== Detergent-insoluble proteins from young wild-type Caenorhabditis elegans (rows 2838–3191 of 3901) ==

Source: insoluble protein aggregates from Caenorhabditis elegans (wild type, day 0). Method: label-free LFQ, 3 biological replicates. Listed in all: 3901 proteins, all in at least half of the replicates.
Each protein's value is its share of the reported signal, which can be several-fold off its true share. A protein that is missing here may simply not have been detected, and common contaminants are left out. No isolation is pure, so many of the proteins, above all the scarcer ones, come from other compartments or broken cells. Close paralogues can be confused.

gene	description	amount (ppm)	found in
ubxn-3	UBX domain-containing protein 3	13	3/3
Y47D3A.21	Density-regulated protein homolog	13	3/3
his-39	Histone H2A/H2B/H3 domain-containing protein	13	3/3
C24D10.6	CHCH domain-containing protein	13	3/3
mel-46	ATP-dependent RNA helicase	13	3/3
unc-85	Probable histone chaperone asf-1	13	3/3
CELE_F17C11.11	Uncharacterized protein	13	3/3
npp-11	Nsp1_C domain-containing protein	13	3/3
tre-1	Trehalase	13	3/3
xpb-1	General transcription and DNA repair factor IIH helicase/translocase subunit XPB	13	3/3
C18B2.4	GRAM domain-containing protein	13	3/3
elo-5	Long chain fatty acid elongase 5	13	3/3
snrp-40.1	U5 small nuclear ribonucleoprotein 40 kDa protein	13	3/3
ssl-1	Helicase ssl-1	13	3/3
mut-16	MUTator	13	3/3
pes-2.1	F-box domain-containing protein	13	3/3
rtcb-1	RNA-splicing ligase RtcB homolog	13	3/3
CELE_Y77E11A.7	SET domain-containing protein	13	3/3
CELE_Y17G7B.17	Myeloid leukemia factor	13	3/3
unc-1	Protein unc-1	13	3/3
mnp-1	Matrix non-peptidase homolog 1	13	3/3
endu-2	EndoU domain-containing protein	13	3/3
ani-1	Anillin-like protein 1	13	3/3
mog-1	Probable pre-mRNA-splicing factor ATP-dependent RNA helicase mog-1	13	3/3
ZK688.5	Uncharacterized protein ZK688.5	13	3/3
CELE_ZK973.11	Thioredoxin domain-containing protein	13	3/3
rab-14	Ras-related protein Rab-14	13	3/3
srp-1	Serine or cysteine protease inhibitor	13	3/3
rpb-12	DNA-directed RNA polymerases I, II, and III subunit RPABC4	13	3/3
cyld-1	ubiquitinyl hydrolase 1	13	3/3
CELE_F17E9.4	TransThyretin-Related family domain	13	3/3
CELE_W01G7.4	Probable RNA polymerase II nuclear localization protein SLC7A6OS	13	3/3
rnf-121	E3 ubiquitin ligase rnf-121	13	3/3
nadk-2	NAD kinase 2, mitochondrial	13	3/3
dnj-23	J domain-containing protein	13	3/3
lec-11	Galectin	13	3/3
nsun-4	5-cytosine rRNA methyltransferase nsun-4	13	3/3
comt-3	Catechol O-methyltransferase domain-containing protein 1	13	3/3
CELE_F21C10.10	3-hydroxyacyl-CoA dehydrogenase NAD binding domain-containing protein	13	3/3
gyf-1	GYF domain-containing protein gyf-1	13	3/3
scav-3	Sensory neuron membrane protein 2	13	3/3
egg-5/egg-4	Inactive protein-tyrosine phosphatase egg-5	13	3/3
F46B6.12	UPF0587 protein F46B6.12	13	3/3
exos-4.1	Putative exosome complex component RRP41	13	3/3
capg-1	Condensin complex subunit capg-1	13	3/3
lec-12	Galectin	13	3/3
vps-39	Vacuolar protein sorting-associated protein 39 homolog	13	2/3
ipla-6	PNPLA domain-containing protein	13	3/3
tyr-4	ShKT domain-containing protein	13	3/3
set-29	SET domain-containing protein	13	3/3
mdt-17	Mediator of RNA polymerase II transcription subunit 17	13	3/3
fre-1	NADPH-dependent diflavin oxidoreductase 1	13	3/3
C47D12.2	Dymeclin	13	3/3
nduo-1	NADH-ubiquinone oxidoreductase chain 1	13	3/3
lact-4	Beta-lactamase-related domain-containing protein	13	3/3
cyp-25a1	Cytochrome P450	13	3/3
CELE_R07E3.1	Papain family cysteine protease	13	3/3
lin-45	Raf homolog serine/threonine-protein kinase	13	3/3
npa-1	Nematode polyprotein allergen related, post-translationnally cleaved, the diverse 14.5 kDa cleavage products bind lipids and retinol (164.6 kD) (Npa-1)	13	3/3
C30G7.3	MADF domain-containing protein	13	3/3
lin-66	GATA-type domain-containing protein	13	3/3
eea-1	FYVE-type domain-containing protein	13	2/3
ggtb-1	Probable geranylgeranyl transferase type-2 subunit beta	13	3/3
N1NVC2	Ubiquitin carboxyl-terminal hydrolase	13	3/3
lin-23	F-box/WD repeat-containing protein lin-23	13	3/3
CELE_ZK1098.11	Protein NATD1	13	3/3
rnp-5	RRM domain-containing protein	13	3/3
Y18D10A.9	Probable cytosolic iron-sulfur protein assembly protein CIAO1 homolog	13	3/3
nnt-1	NAD(P) transhydrogenase, mitochondrial	13	3/3
CELE_F32D8.4	PIH1 N-terminal domain-containing protein	13	3/3
sfxn-2	Sideroflexin	13	3/3
txdc-17	Thioredoxin domain-containing protein 17	13	3/3
sftb-2	PSP proline-rich domain-containing protein	13	3/3
pgp-3	Multidrug resistance protein pgp-3	13	3/3
panl-2	PolyA-specific ribonuclease subunit panl-2	13	3/3
eif-2bbeta	Translation initiation factor eIF2B subunit beta	13	3/3
cyp-44A1	Probable cytochrome P450 CYP44	13	3/3
CELE_R05H10.3	Dot/Icm T4SS effector	13	3/3
numr-2	PB1 domain-containing protein	12	3/3
CELE_Y69H2.7	ATP-dependent DNA helicase	12	3/3
CELE_Y55F3AM.9	Ubiquitin carboxyl-terminal hydrolase	12	3/3
sna-3	NADAR domain-containing protein	12	3/3
psr-1	Bifunctional arginine demethylase and lysyl-hydroxylase psr-1	12	3/3
CELE_Y55F3AR.2	Thioredoxin domain-containing protein	12	3/3
C02B10.4	RRM domain-containing protein	12	3/3
rbmx-2	RRM domain-containing protein	12	3/3
CELE_F02E9.10	WD_REPEATS_REGION domain-containing protein	12	3/3
sek-1	Dual specificity mitogen-activated protein kinase kinase sek-1	12	3/3
frm-4	FERM domain-containing protein	12	3/3
jac-1	Juxtamembrane domain-associated catenin	12	3/3
CELE_Y38A10A.7	N-alpha-acetyltransferase 40	12	3/3
unc-16	JNK-interacting protein	12	3/3
mre-11	Double-strand break repair protein mre-11	12	3/3
B0228.7	S-methyl-5'-thioadenosine phosphorylase	12	3/3
CELE_R12E2.13	MIR domain-containing protein	12	3/3
CELE_K01A2.5	AB hydrolase-1 domain-containing protein	12	3/3
T01G9.2	PHAF1 protein T01G9.2	12	3/3
dnj-2	DnaJ homolog dnj-2	12	3/3
swan-2	WD_REPEATS_REGION domain-containing protein	12	3/3
C44E4.5	NudC domain-containing protein 1	12	3/3
hira-1	Protein HIRA	12	3/3
rnp-8	RRM domain-containing protein	12	3/3
ctf-4	WDHD1/CFT4 second beta-propeller domain-containing protein	12	3/3
CELE_T09F3.2	Carrier protein (C2)	12	3/3
fubl-3	K Homology domain-containing protein	12	3/3
inx-14	Innexin-14	12	3/3
cpsf-2	Probable cleavage and polyadenylation specificity factor subunit 2	12	3/3
CELE_Y50D4B.4	PAW domain-containing protein	12	3/3
moc-1	MoaB/Mog domain-containing protein	12	3/3
rrf-1	RNA-directed RNA polymerase	12	3/3
hum-2	Myosin motor domain-containing protein	12	3/3
CELE_T12D8.10	BolA family protein	12	3/3
aat-1	Large neutral amino acids transporter small subunit 1	12	3/3
aman-2	Alpha-mannosidase	12	3/3
txt-6	Transcellular chaperone signaling (X)cross tissue	12	3/3
npp-16	Nuclear pore complex protein npp-16	12	3/3
tdrd-3	Survival of motor neuron-related-splicing factor 30	12	3/3
cogc-3	Conserved oligomeric Golgi complex subunit 3	12	3/3
aak-1	5'-AMP-activated protein kinase catalytic subunit alpha-1	12	3/3
T28D9.4	Uncharacterized protein T28D9.4	12	3/3
CELE_F42A10.7	MD-2-related lipid-recognition domain-containing protein	12	3/3
CELE_F58B3.6	Interferon-related developmental regulator N-terminal domain-containing protein	12	3/3
lys-7	Lysozyme-like protein 7	12	3/3
tut-1	Cytoplasmic tRNA 2-thiolation protein 1	12	3/3
nrde-2	Nuclear exosome regulator NRDE2	12	3/3
apm-3	MHD domain-containing protein	12	3/3
ascc-1	K Homology domain-containing protein	12	3/3
C49A9.2	Telo_bind domain-containing protein	12	3/3
CELE_F56C9.6	ZM domain-containing protein	12	3/3
CELE_R06C1.4	RRM domain-containing protein	12	3/3
CELE_F17C11.12	Major facilitator superfamily (MFS) profile domain-containing protein	12	3/3
cogc-5	Conserved oligomeric Golgi complex subunit 5	12	3/3
CELE_W04C9.4	Uncharacterized protein	12	2/3
acl-3	Tafazzin family protein	12	3/3
let-611	DNA-directed RNA polymerase III subunit RPC3	12	3/3
hrg-14	MFS domain-containing protein	12	3/3
C08B6.8	Probable oligoribonuclease	12	3/3
puf-8	PUM-HD domain-containing protein	12	3/3
rad-50	DNA repair protein rad-50	12	3/3
bigr-1	HAD family phosphatase	12	3/3
CELE_Y71H2AM.6	DNA/pantothenate metabolism flavoprotein C-terminal domain-containing protein	12	3/3
CELE_K08F4.3	Translocon-associated protein subunit beta	12	3/3
CELE_F32D8.5	Transmembrane protein 70 homolog, mitochondrial	12	3/3
CELE_Y53C12B.1	U3 small nucleolar RNA-associated protein 13 C-terminal domain-containing protein	12	3/3
CELE_Y71H2AM.20	Serine/threonine-protein phosphatase 2A activator	12	3/3
rpb-5	DNA-directed RNA polymerases I, II, and III subunit RPABC1	12	3/3
tag-250	Putative protein tag-250	12	3/3
C01G5.5	NADP-dependent oxidoreductase domain-containing protein	12	3/3
srlf-31	SXP/RAL-2 family protein Ani s 5-like cation-binding domain-containing protein	12	3/3
ttr-24	TransThyretin-Related family domain	12	2/3
B0464.9	Probable protein phosphatase methylesterase 1	12	3/3
CELE_R148.5	PID domain-containing protein	12	3/3
F21D5.5	Uncharacterized protein F21D5.5	12	3/3
cal-5	EF-hand domain-containing protein	12	3/3
cdk-7	Cyclin-dependent kinase 7	12	3/3
hsp-16.48	Heat shock protein Hsp-16.48/Hsp-16.49	12	3/3
CELE_Y39A1A.22	Xenotropic and polytropic retrovirus receptor 1 homolog	12	3/3
gld-3	Defective in germ line development protein 3	12	3/3
ptc-1	Protein patched homolog 1	12	3/3
drd-5	Dietary restriction down regulated	11	3/3
C05C10.2	Uncharacterized ATP-dependent helicase C05C10.2	11	3/3
CELE_Y39G10AR.9	WD_REPEATS_REGION domain-containing protein	11	3/3
mex-6	Zinc finger protein mex-6	11	3/3
F12F6.7	Probable DNA polymerase delta small subunit	11	3/3
ipla-3	phospholipase A2	11	3/3
pri-2	DNA primase large subunit	11	3/3
ire-1	Serine/threonine-protein kinase/endoribonuclease ire-1	11	3/3
fut-3	Alpha-(1,3)-fucosyltransferase fut-3	11	3/3
cnep-1	CTD nuclear envelope phosphatase 1 homolog	11	3/3
CELE_R144.11	DUF5683 domain-containing protein	11	3/3
nlp-31/nlp-28/nlp-30/…	Neuropeptide-like protein 31	11	3/3
metl-6	tRNA N(3)-methylcytidine methyltransferase	11	3/3
sec-3	Exocyst complex component 1	11	3/3
CELE_Y16B4A.2	Carboxypeptidase	11	3/3
noa-1	G domain-containing protein	11	3/3
cyn-6	Peptidyl-prolyl cis-trans isomerase 6	11	3/3
prp-38	Pre-mRNA-splicing factor 38	11	3/3
CELE_Y111B2A.12	WD_REPEATS_REGION domain-containing protein	11	3/3
rol-8	Cuticle collagen 6	11	3/3
R05D3.12	Putative DNA topoisomerase 2, mitochondrial	11	3/3
mig-22	Chondroitin sulfate synthase mig-22	11	3/3
hmr-1	Cadherin-related hmr-1	11	3/3
unc-51	Serine/threonine-protein kinase unc-51	11	3/3
sao-1	Suppressor of aph-1	11	3/3
inx-8	Innexin-8	11	3/3
exos-7	Ribosomal RNA-processing protein 42	11	3/3
pct-1	Cyclin-dependent kinase 17	11	3/3
C17G10.1	uS12 prolyl 3-hydroxylase	11	3/3
F45G2.10	MIP18 family protein F45G2.10	11	3/3
C05D2.8	DUF3598 domain-containing protein	11	3/3
slmp-1	FHA domain-containing protein	11	3/3
pfd-5	Probable prefoldin subunit 5	11	3/3
ubh-1	Ubiquitin carboxyl-terminal hydrolase	11	3/3
CELE_Y17G7B.3	hydroxyacylglutathione hydrolase	11	3/3
acs-3	Long-chain-fatty-acid--CoA ligase	11	3/3
qns-1	Glutamine-dependent NAD(+) synthetase	11	3/3
mans-3	alpha-1,2-Mannosidase	11	3/3
T23D8.3	Protein LTV1 homolog	11	3/3
CELE_F36D3.4	Major sperm protein	11	3/3
CELE_H27A22.1	Glutaminyl-peptide cyclotransferase	11	3/3
mrpl-35	Large ribosomal subunit protein bL35m	11	3/3
avr-15	Ig-like domain-containing protein	11	3/3
tsp-8	Tetraspanin	11	3/3
sin-3	Paired amphipathic helix protein sin-3	11	3/3
CELE_F20B10.3	CC domain-containing protein	11	3/3
C30F12.2	ATPase N2B	11	3/3
tbb-4	Tubulin beta-4 chain	11	2/3
CELE_K11H12.8	Growth hormone-inducible transmembrane protein	11	3/3
CELE_R10E9.2	Major sperm protein	11	3/3
rsa-1	Serine/threonine-protein phosphatase 2A regulatory subunit rsa-1	11	3/3
tgt-2	Queuine tRNA-ribosyltransferase accessory subunit 2	11	3/3
glh-2	ATP-dependent RNA helicase glh-2	11	3/3
ced-2	Cell death abnormality protein 2	11	3/3
sqt-1	Cuticle collagen sqt-1	11	3/3
fmo-4	Dimethylaniline monooxygenase	11	3/3
C03B1.14	CHANNEL_COLICIN domain-containing protein	11	2/3
pis-1	PAX-interacting protein 1	11	3/3
pugs-6	BPTI/Kunitz inhibitor domain-containing protein	11	3/3
fpn-1.1	Solute carrier family 40 member	11	3/3
CELE_F55A12.2	Transmembrane protein	11	3/3
dhp-1	Dihydropyrimidinase 1	11	3/3
ero-1	Endoplasmic reticulum oxidoreductin-1	11	3/3
ints-7	Integrator complex subunit 7	11	3/3
CELE_ZK822.5	Sodium-coupled monocarboxylate transporter 1	11	3/3
gpa-16	Guanine nucleotide-binding protein alpha-16 subunit	11	3/3
CELE_F42F12.4	1,2-dihydroxy-3-keto-5-methylthiopentene dioxygenase	11	3/3
ubc-14	Ubiquitin-conjugating enzyme E2 G2	11	3/3
CELE_W05F2.6	RRM domain-containing protein	11	3/3
hmgs-1	Hydroxymethylglutaryl-CoA synthase	10	3/3
C46F11.4	RNA helicase	10	3/3
C18F10.7	Ankyrin repeat domain-containing protein	10	3/3
F37F2.2	Probable signal recognition particle 19 kDa protein	10	2/3
skr-3	Skp1-related protein	10	3/3
srf-3	UDP-galactose/UDP-N-acetylglucosamine transporter srf-3	10	3/3
rbg-1	Rab3 GTPase-activating protein catalytic subunit	10	3/3
pabp-2	RRM domain-containing protein	10	3/3
F25B5.5	CDK5RAP1-like protein	10	3/3
farl-11	DUF3402 domain-containing protein	10	3/3
pigt-1	Phosphatidylinositol glycan, class T	10	3/3
lbp-7	Fatty acid-binding protein homolog 7	10	3/3
dgn-1	Dystroglycan 1	10	3/3
CELE_Y6D1A.1	Ribonuclease H	10	3/3
hex-3	beta-N-acetylhexosaminidase	10	2/3
CELE_ZK354.2	Protein kinase domain-containing protein	10	3/3
dib-1	Thioredoxin-like protein	10	3/3
smu-1	Smu-1 suppressor of mec-8 and unc-52 protein	10	3/3
perm-1	Epimerase domain-containing protein	10	3/3
hbs-1	Tr-type G domain-containing protein	10	3/3
sbds-1	Ribosome maturation protein SBDS	10	3/3
ncap-1	NECAP PHear domain-containing protein	10	3/3
T13F2.2	Putative RNA polymerase II transcriptional coactivator	10	3/3
strl-1	Steroidogenic acute regulatory-like protein 1	10	3/3
trpa-1	Transient receptor potential cation channel subfamily A member 1 homolog	10	3/3
pqn-59	Prion-like (glutamine/asparagine-rich) domain bearing protein pqn-59	10	3/3
mtp-18	Mitochondrial fission process protein 1	10	3/3
Q17898	Aminoacylase-1	10	3/3
CELE_Y14H12B.2	SPK domain-containing protein	10	3/3
ndx-4	Bis(5'-nucleosyl)-tetraphosphatase [asymmetrical]	10	3/3
dyrb-1	Dynein light chain roadblock	10	3/3
CELE_F58A6.1	Delta(3,5)-Delta(2,4)-dienoyl-CoA isomerase, mitochondrial	10	3/3
ubc-25	Ubiquitin-conjugating enzyme E2 25	10	3/3
math-20	MATH domain-containing protein	10	3/3
CELE_D1086.17	TransThyretin-Related family domain	10	3/3
F44B9.5	Lipid droplet-regulating VLDL assembly factor AUP1 homolog	10	3/3
ddp-1	Mitochondrial import inner membrane translocase subunit Tim8	10	3/3
asps-1	TUG ubiquitin-like domain-containing protein	10	3/3
ash-2	Set1/Ash2 histone methyltransferase complex subunit ash-2	10	3/3
rap-2	small monomeric GTPase	10	3/3
zoo-1	Tight junction protein ZO-1	10	3/3
CELE_F22G12.5	PH domain-containing protein	10	3/3
lmtr-2	Ragulator complex protein LAMTOR2 homolog	10	3/3
emg-1	Ribosomal RNA small subunit methyltransferase nep-1	10	3/3
ceeh-1	Epoxide hydrolase 1	10	3/3
Q21435	Lipase maturation factor	10	3/3
CELE_K05C4.7	Armadillo repeat-containing protein 1	10	3/3
selt-1.1	Thioredoxin reductase-like selenoprotein T homolog selt-1.1	10	3/3
CELE_Y39E4B.10	NR LBD domain-containing protein	10	3/3
CELE_F35E12.10	CUB-like domain-containing protein	10	3/3
smk-1	Serine/threonine-protein phosphatase 4 regulatory subunit 3-like central domain-containing protein	10	3/3
arl-1	ADP-ribosylation factor-like protein 1	10	2/3
ced-4	Cell death protein 4	10	2/3
CELE_T27E9.2	Cytochrome b-c1 complex subunit 6	10	3/3
CELE_F32B6.4	SH2 domain-containing protein	10	3/3
CELE_F02D8.4	Peptidase M14 carboxypeptidase A domain-containing protein	9.9	3/3
ipmk-1	Kinase	9.9	3/3
sago-2	Piwi domain-containing protein	9.9	3/3
ckb-4	Choline/ethanolamine kinase	9.9	3/3
CELE_D1005.2	UTP--glucose-1-phosphate uridylyltransferase	9.9	3/3
C14B1.3	F-box domain-containing protein	9.9	3/3
CELE_ZK792.5	Nucleolar protein 9	9.9	3/3
CELE_F35H10.6	Spindle and kinetochore-associated protein 2	9.9	3/3
gpcp-2	Putative glycerophosphocholine phosphodiesterase GPCPD1 homolog 2	9.9	3/3
CELE_Y54F10AL.1	GDT1 family protein	9.9	2/3
ulp-1	Sentrin-specific protease	9.9	3/3
atg-9	Autophagy-related protein 9	9.9	3/3
sir-2.2	NAD-dependent protein deacylase sir-2.2	9.9	3/3
CELE_R03G8.6	Aminopeptidase	9.9	3/3
CELE_Y37E11B.10	BRCT domain-containing protein	9.8	3/3
cdc-73	Cell division cycle protein 73	9.8	3/3
ced-12	Cell death abnormality protein 12	9.8	3/3
arrd-17	Arrestin domain-containing protein 17	9.8	3/3
sos-1	Son of sevenless homolog	9.8	3/3
tpa-1	Protein kinase C-like 1	9.7	3/3
C45E5.1	Glycerol-3-phosphate phosphatase	9.7	3/3
CELE_H35B03.2	Ribonuclease P protein subunit p30	9.7	2/3
igdb-2/igdb-1	Ig-like and fibronectin type-III domain-containing protein 2	9.7	3/3
CELE_T07E3.3	DSBA-like thioredoxin domain-containing protein	9.7	3/3
CELE_Y41D4B.11	DUF1014-domain-containing protein	9.7	3/3
nep-2	Neprilysin-2	9.7	3/3
CELE_T19A6.1	PQ-loop repeat-containing protein 1	9.7	3/3
Q6BET1	Hexokinase	9.7	3/3
dcs-1	m7GpppX diphosphatase	9.7	3/3
ech-1.1	Trifunctional enzyme subunit alpha, mitochondrial	9.7	3/3
CELE_W09D10.4	Protein phosphatase	9.7	3/3
hacd-1	3-hydroxyacyl-CoA dehydrogenase	9.6	2/3
div-1	DNA polymerase alpha subunit B	9.6	3/3
dip-2	AMP-dependent synthetase/ligase domain-containing protein	9.6	3/3
CELE_Y53G8AR.9	C3H1-type domain-containing protein	9.6	3/3
CELE_F23B12.4	ShKT domain-containing protein	9.6	3/3
cyb-1	G2/mitotic-specific cyclin-B1	9.6	3/3
mip-2	HTH OST-type domain-containing protein	9.6	3/3
serr-1	Serine racemase	9.6	3/3
npp-27	C3HC-type domain-containing protein	9.6	3/3
cyp-33c8	CYtochrome P450 family	9.6	3/3
ints-6	VWFA domain-containing protein	9.6	3/3
icln-1	Methylosome subunit pICln	9.6	2/3
lin-13	Zinc finger protein lin-13	9.5	3/3
ari-1.1	E3 ubiquitin-protein ligase ari-1.1	9.5	2/3
clec-218	C-type lectin domain-containing protein	9.5	3/3
pafo-1	RNA polymerase II-associated factor 1 homolog	9.5	3/3
Y39A1A.21	ATP synthase subunit C lysine N-methyltransferase	9.5	3/3
tlk-1	Serine/threonine-protein kinase tousled-like 1	9.4	3/3
dys-1	Dystrophin-1	9.4	2/3
CELE_Y54G11A.2	Coiled-coil domain-containing protein 25	9.4	3/3
shc-1	SHC-transforming protein homolog 1	9.4	3/3
rme-6	Receptor-mediated endocytosis protein 6	9.4	3/3
sams-5	Probable S-adenosylmethionine synthase 5	9.4	3/3
oma-2	CCCH-type zinc finger protein oma-2	9.4	3/3
CELE_W06B4.2	N-acetyl-D-glucosamine kinase	9.4	3/3
hch-1	Zinc metalloproteinase nas-34	9.4	3/3
CELE_T05A12.3	Protein SPT2 homolog	9.4	3/3
B0303.11	Solute carrier family 12 protein B0303.11	9.4	3/3
CELE_Y104H12D.2	Piwi domain-containing protein	9.4	3/3
CELE_F28H7.3	Fungal lipase-type domain-containing protein	9.4	3/3
CELE_F10G7.10	E3 ubiquitin-protein ligase	9.4	3/3
spp-24	Saposin B-type domain-containing protein	9.4	2/3
C44B7.11	Putative endoplasmic reticulum metallopeptidase 1-B	9.4	3/3
rbm-3.1	RRM domain-containing protein	9.3	3/3
mtk-1	Protein kinase domain-containing protein	9.3	3/3
CELE_ZK742.3	NADH:flavin oxidoreductase/NADH oxidase N-terminal domain-containing protein	9.3	3/3
T27F2.1	Uncharacterized protein T27F2.1	9.3	3/3
klo-1	Glycoside hydrolase family 1 protein	9.3	3/3
ntl-11	CCR4-NOT transcription complex subunit 11	9.3	3/3
lrpr-1	RAP domain-containing protein	9.2	3/3